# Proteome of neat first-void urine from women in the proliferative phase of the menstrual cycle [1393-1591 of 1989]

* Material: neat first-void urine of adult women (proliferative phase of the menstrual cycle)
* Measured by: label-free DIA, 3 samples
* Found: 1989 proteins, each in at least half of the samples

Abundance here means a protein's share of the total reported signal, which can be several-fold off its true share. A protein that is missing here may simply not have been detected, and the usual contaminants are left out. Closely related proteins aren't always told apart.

rank,symbol,name,share (ppm),found_in
1393,PTPRN,Receptor-type tyrosine-protein phosphatase-like N,15,3/3
1394,PAH,Phenylalanine-4-hydroxylase,15,3/3
1395,HLA-DRB1,"HLA class II histocompatibility antigen, DRB1 beta chain",15,3/3
1396,TUBB6,Tubulin beta-6 chain,15,3/3
1397,NPTX2,Neuronal pentraxin-2,15,3/3
1398,GMFB,Glia maturation factor beta,15,3/3
1399,KITLG,Kit ligand,15,3/3
1400,UBE2V1,Ubiquitin-conjugating enzyme E2 variant 1,15,3/3
1401,TMPRSS11E,Transmembrane protease serine 11E,15,3/3
1402,LMO7,LIM domain only protein 7,15,3/3
1403,ADAMDEC1,ADAM DEC1,15,3/3
1404,IMPA2,Inositol monophosphatase 2,15,3/3
1405,RAB25,Ras-related protein Rab-25,15,3/3
1406,SLC6A19,Sodium-dependent neutral amino acid transporter B(0)AT1,15,3/3
1407,NAPRT,Nicotinate phosphoribosyltransferase,15,3/3
1408,ALDH6A1,"Methylmalonate-semialdehyde/malonate-semialdehyde dehydrogenase [acylating], mitochondrial",15,3/3
1409,ARF6,ADP-ribosylation factor 6,15,3/3
1410,HLA-DRA,"HLA class II histocompatibility antigen, DR alpha chain",15,3/3
1411,IFNAR1,Interferon alpha/beta receptor 1,15,3/3
1412,GBE1,"1,4-alpha-glucan-branching enzyme",15,3/3
1413,ACLY,ATP-citrate synthase,15,3/3
1414,ENPP6,Glycerophosphocholine cholinephosphodiesterase ENPP6,15,3/3
1415,OVGP1,Oviduct-specific glycoprotein,15,2/3
1416,TRAP1,"Heat shock protein 75 kDa, mitochondrial",15,2/3
1417,CPB2,Carboxypeptidase B2,15,3/3
1418,THSD4,Thrombospondin type-1 domain-containing protein 4,15,3/3
1419,CCT3,T-complex protein 1 subunit gamma,15,3/3
1420,ACADM,"Medium-chain specific acyl-CoA dehydrogenase, mitochondrial",15,3/3
1421,DCXR,L-xylulose reductase,15,3/3
1422,RRAS2,Ras-related protein R-Ras2,15,3/3
1423,SVEP1,"Sushi, von Willebrand factor type A, EGF and pentraxin domain-containing protein 1",15,3/3
1424,FRK,Tyrosine-protein kinase FRK,15,3/3
1425,PSMA4,Proteasome subunit alpha type-4,15,3/3
1426,HTRA1,Serine protease HTRA1,15,3/3
1427,GHR,Growth hormone receptor,15,3/3
1428,DYNLL1,"Dynein light chain 1, cytoplasmic",15,3/3
1429,TCN1,Transcobalamin-1,15,3/3
1430,LAIR2,Leukocyte-associated immunoglobulin-like receptor 2,14,3/3
1431,ALAD,Delta-aminolevulinic acid dehydratase,14,3/3
1432,CAPZA2,F-actin-capping protein subunit alpha-2,14,3/3
1433,LAMA3,Laminin subunit alpha-3,14,3/3
1434,MITD1,MIT domain-containing protein 1,14,3/3
1435,TCTN3,Tectonic-3,14,3/3
1436,NPTN,Neuroplastin,14,3/3
1437,FN3K,Fructosamine-3-kinase,14,3/3
1438,CHMP3,Charged multivesicular body protein 3,14,3/3
1439,UGDH,UDP-glucose 6-dehydrogenase,14,3/3
1440,CC2D1A,Coiled-coil and C2 domain-containing protein 1A,14,3/3
1441,NIBAN2,Protein Niban 2,14,3/3
1442,GRB2,Growth factor receptor-bound protein 2,14,3/3
1443,COL8A1,Collagen alpha-1(VIII) chain,14,3/3
1444,TLN1,Talin-1,14,3/3
1445,OSMR,Oncostatin-M-specific receptor subunit beta,14,3/3
1446,ARPC5,Actin-related protein 2/3 complex subunit 5,14,3/3
1447,C11orf52,Uncharacterized protein C11orf52,14,3/3
1448,GCNT2,"N-acetyllactosaminide beta-1,6-N-acetylglucosaminyl-transferase",14,3/3
1449,TMPRSS11B,Transmembrane protease serine 11B,14,3/3
1450,SKP1,S-phase kinase-associated protein 1,14,3/3
1451,TPT1,Translationally-controlled tumor protein,14,3/3
1452,NPHS2,Podocin,14,3/3
1453,GBP6,Guanylate-binding protein 6,14,3/3
1454,THSD7A,Thrombospondin type-1 domain-containing protein 7A,14,3/3
1455,GSTT1,Glutathione S-transferase theta-1,14,3/3
1456,SLC38A10,Solute carrier family 38 member 10,14,3/3
1457,PLOD3,Multifunctional procollagen lysine hydroxylase and glycosyltransferase LH3,14,3/3
1458,GNPTG,N-acetylglucosamine-1-phosphotransferase subunit gamma,14,3/3
1459,CNTN2,Contactin-2,14,3/3
1460,ITIH2,Inter-alpha-trypsin inhibitor heavy chain H2,14,3/3
1461,NRCAM,Neuronal cell adhesion molecule,14,3/3
1462,RPSA,Small ribosomal subunit protein uS2,14,3/3
1463,GALK1,Galactokinase,14,3/3
1464,PDIA4,Protein disulfide-isomerase A4,14,3/3
1465,IDUA,Alpha-L-iduronidase,14,3/3
1466,RPS9,Small ribosomal subunit protein uS4,14,2/3
1467,SLC5A10,Sodium/mannose cotransporter SLC5A10,14,3/3
1468,ARL8B,ADP-ribosylation factor-like protein 8B,14,3/3
1469,VWA7,von Willebrand factor A domain-containing protein 7,13,3/3
1470,ENSA,Alpha-endosulfine,13,3/3
1471,JAG1,Protein jagged-1,13,3/3
1472,CANX,Calnexin,13,3/3
1473,TRIM29,Tripartite motif-containing protein 29,13,3/3
1474,CHMP6,Charged multivesicular body protein 6,13,3/3
1475,ADGRL3,Adhesion G protein-coupled receptor L3,13,3/3
1476,GP5,Platelet glycoprotein V,13,3/3
1477,EPHA2,Ephrin type-A receptor 2,13,3/3
1478,TREH,Trehalase,13,3/3
1479,ENOSF1,Mitochondrial enolase superfamily member 1,13,3/3
1480,FABP4,"Fatty acid-binding protein, adipocyte",13,3/3
1481,TNFRSF1A,Tumor necrosis factor receptor superfamily member 1A,13,3/3
1482,ASL,Argininosuccinate lyase,13,3/3
1483,DCBLD2,"Discoidin, CUB and LCCL domain-containing protein 2",13,3/3
1484,MAP4,Microtubule-associated protein 4,13,3/3
1485,MUC6,Mucin-6,13,3/3
1486,B3GALNT1,"UDP-GalNAc:beta-1,3-N-acetylgalactosaminyltransferase 1",13,3/3
1487,MYOC,Myocilin,13,3/3
1488,PAXX,Protein PAXX,13,3/3
1489,CYFIP2,Cytoplasmic FMR1-interacting protein 2,13,3/3
1490,FDX1,"Adrenodoxin, mitochondrial",13,3/3
1491,NUDT5,ADP-sugar pyrophosphatase,13,3/3
1492,HADH,"Hydroxyacyl-coenzyme A dehydrogenase, mitochondrial",13,3/3
1493,TIMP1,Metalloproteinase inhibitor 1,13,3/3
1494,TUFM,"Elongation factor Tu, mitochondrial",13,3/3
1495,SELP,P-selectin,13,3/3
1496,NID2,Nidogen-2,13,3/3
1497,GNG7,Guanine nucleotide-binding protein G(I)/G(S)/G(O) subunit gamma-7,13,3/3
1498,ST14,Suppressor of tumorigenicity 14 protein,13,3/3
1499,ST6GAL1,"Beta-galactoside alpha-2,6-sialyltransferase 1",13,3/3
1500,FLRT3,Leucine-rich repeat transmembrane protein FLRT3,13,3/3
1501,SLC4A4,Electrogenic sodium bicarbonate cotransporter 1,13,3/3
1502,FRZB,Secreted frizzled-related protein 3,13,3/3
1503,SHISA2,Protein shisa-2 homolog,13,3/3
1504,CTH,Cystathionine gamma-lyase,13,3/3
1505,COPB2,Coatomer subunit beta',13,3/3
1506,GNAQ,Guanine nucleotide-binding protein G(q) subunit alpha,13,3/3
1507,TGOLN2,Trans-Golgi network integral membrane protein 2,13,3/3
1508,KIF5B,Kinesin-1 heavy chain,13,3/3
1509,VPS37B,Vacuolar protein sorting-associated protein 37B,13,3/3
1510,RPL13,Large ribosomal subunit protein eL13,12,3/3
1511,BIN1,Myc box-dependent-interacting protein 1,12,3/3
1512,GALNT7,N-acetylgalactosaminyltransferase 7,12,3/3
1513,CCT5,T-complex protein 1 subunit epsilon,12,3/3
1514,MLEC,Malectin,12,3/3
1515,TOM1,Target of Myb1 membrane trafficking protein,12,3/3
1516,FDPS,Farnesyl pyrophosphate synthase,12,3/3
1517,RPS10,Small ribosomal subunit protein eS10,12,3/3
1518,MARCKS,Myristoylated alanine-rich C-kinase substrate,12,3/3
1519,BPIFB2,BPI fold-containing family B member 2,12,3/3
1520,LIFR,Leukemia inhibitory factor receptor,12,3/3
1521,RNASE4,Ribonuclease 4,12,3/3
1522,SNX18,Sorting nexin-18,12,3/3
1523,GRHPR,Glyoxylate reductase/hydroxypyruvate reductase,12,3/3
1524,OXSR1,Serine/threonine-protein kinase OSR1,12,3/3
1525,IDH2,"Isocitrate dehydrogenase [NADP], mitochondrial",12,3/3
1526,TOM1L2,TOM1-like protein 2,12,3/3
1527,PRAP1,Proline-rich acidic protein 1,12,2/3
1528,ARL15,ADP-ribosylation factor-like protein 15,12,3/3
1529,GPX4,Phospholipid hydroperoxide glutathione peroxidase GPX4,12,3/3
1530,AGER,Advanced glycosylation end product-specific receptor,12,2/3
1531,AMN,Protein amnionless,12,3/3
1532,SLC5A1,Sodium/glucose cotransporter 1,12,3/3
1533,LAMA2,Laminin subunit alpha-2,12,3/3
1534,SLC8A2,Sodium/calcium exchanger 2,12,3/3
1535,S100A13,Protein S100-A13,12,3/3
1536,PCBP2,Poly(rC)-binding protein 2,12,3/3
1537,ITGA3,Integrin alpha-3,12,3/3
1538,COL7A1,Collagen alpha-1(VII) chain,12,3/3
1539,GATM,"Glycine amidinotransferase, mitochondrial",12,3/3
1540,WASL,Actin nucleation-promoting factor WASL,12,3/3
1541,TTYH3,Protein tweety homolog 3,12,3/3
1542,NEDD8,Ubiquitin-like protein NEDD8,12,3/3
1543,PROS1,Vitamin K-dependent protein S,12,3/3
1544,PPP1CB,Serine/threonine-protein phosphatase PP1-beta catalytic subunit,12,3/3
1545,SELL,L-selectin,12,3/3
1546,PSMA2,Proteasome subunit alpha type-2,12,3/3
1547,ADGRG6,Adhesion G-protein coupled receptor G6,12,3/3
1548,PSMB7,Proteasome subunit beta type-7,12,3/3
1549,SCARA5,Scavenger receptor class A member 5,12,2/3
1550,NFASC,Neurofascin,12,3/3
1551,SRC,Proto-oncogene tyrosine-protein kinase Src,12,3/3
1552,HAGH,"Hydroxyacylglutathione hydrolase, mitochondrial",12,3/3
1553,STAMBP,STAM-binding protein,12,2/3
1554,CCS,Copper chaperone for superoxide dismutase,12,3/3
1555,ABHD14A,Protein ABHD14A,12,3/3
1556,GALNT2,Polypeptide N-acetylgalactosaminyltransferase 2,12,3/3
1557,BST2,Bone marrow stromal antigen 2,12,3/3
1558,PRKCD,Protein kinase C delta type,12,3/3
1559,STX3,Syntaxin-3,12,3/3
1560,FAM234A,Protein FAM234A,11,3/3
1561,PDZK1IP1,PDZK1-interacting protein 1,11,3/3
1562,FUT11,GDP-fucose protein O-fucosyltransferase 4,11,3/3
1563,ACTBL2,Beta-actin-like protein 2,11,3/3
1564,GPX1,Glutathione peroxidase 1,11,3/3
1565,PSME2,Proteasome activator complex subunit 2,11,3/3
1566,UPK3A,Uroplakin-3a,11,2/3
1567,IGLV5-45,Immunoglobulin lambda variable 5-45,11,3/3
1568,ERAP1,Endoplasmic reticulum aminopeptidase 1,11,3/3
1569,PDLIM5,PDZ and LIM domain protein 5,11,3/3
1570,STIP1,Stress-induced-phosphoprotein 1,11,3/3
1571,PDE8A,"High affinity cAMP-specific and IBMX-insensitive 3',5'-cyclic phosphodiesterase 8A",11,3/3
1572,CAND1,Cullin-associated NEDD8-dissociated protein 1,11,3/3
1573,PCDH9,Protocadherin-9,11,3/3
1574,RHOF,Rho-related GTP-binding protein RhoF,11,3/3
1575,APLP1,Amyloid beta precursor like protein 1,11,3/3
1576,ARHGDIB,Rho GDP-dissociation inhibitor 2,11,3/3
1577,TMPRSS13,Transmembrane protease serine 13,11,3/3
1578,RPL15,Large ribosomal subunit protein eL15,11,3/3
1579,HSPD1,"60 kDa heat shock protein, mitochondrial",11,3/3
1580,RPS24,Small ribosomal subunit protein eS24,11,3/3
1581,PRDX3,"Thioredoxin-dependent peroxide reductase, mitochondrial",11,3/3
1582,IGDCC4,Immunoglobulin superfamily DCC subclass member 4,11,3/3
1583,CPPED1,Serine/threonine-protein phosphatase CPPED1,11,3/3
1584,SARG,Specifically androgen-regulated gene protein,11,3/3
1585,CDH5,Cadherin-5,11,3/3
1586,CYSTM1,Cysteine-rich and transmembrane domain-containing protein 1,11,3/3
1587,IGLV3-1,Immunoglobulin lambda variable 3-1,11,2/3
1588,TMEM25,Transmembrane protein 25,11,3/3
1589,GALC,Galactocerebrosidase,11,3/3
1590,RPS14,Small ribosomal subunit protein uS11,11,3/3
1591,ATIC,Bifunctional purine biosynthesis protein ATIC,11,3/3